**Sus scrofa KIF13B, Kinesin-like protein**

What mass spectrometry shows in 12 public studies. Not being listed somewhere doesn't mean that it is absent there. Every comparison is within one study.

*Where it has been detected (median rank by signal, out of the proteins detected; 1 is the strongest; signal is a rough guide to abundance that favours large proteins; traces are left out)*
- endometrium; no. 780 of 5100 (1 study)
- granulosa cells; no. 930 of 4300 (1 study)
- stomach fundus; no. 1000 of 2400 (1 study)
- stomach pylorus; no. 1100 of 3000 (1 study)
- pancreas; no. 1900 of 6500 (2 studies, 1700 to 2100)
- pancreatic ductal organoids; no. 2300 of 8300 (1 study)
- ileum; no. 1500 of 3300 (1 study)
- distal colon; no. 1500 of 3200 (1 study)
- left ventricle; no. 2000 of 5000 (1 study)
- cecum; no. 1700 of 3500 (1 study)
- right ventricle; no. 2200 of 5000 (1 study)
- duodenum; no. 1900 of 3500 (1 study)
- left atrium; no. 2300 of 5200 (1 study)
- anterior pituitary cells; no. 2500 of 6400 (1 study)
- proximal colon; no. 1900 of 3500 (1 study)
- right atrium; no. 2400 of 5200 (1 study)
- jejunum; no. 2100 of 3500 (1 study)
- lung; no. 3000 of 6100 (1 study)
- liver; no. 3000 of 5600 (1 study)
- lung; no. 3000 of 4600 (1 study)

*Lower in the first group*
- 6 months vs 0 months old, small-body Lijiang pigs, in longissimus dorsi muscle of small-body Lijiang pigs: 1.7× (n=3)